## APOB – Vitellogenin domain-containing protein in Cavia porcellus

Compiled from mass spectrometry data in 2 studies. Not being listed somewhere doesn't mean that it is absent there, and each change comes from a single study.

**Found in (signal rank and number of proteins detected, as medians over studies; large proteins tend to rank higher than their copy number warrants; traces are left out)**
  choroid: rank 24 of 6700 (1 study)
  sclera: rank 32 of 6100 (1 study)
  cochlea: rank 760 of 1300 (1 study)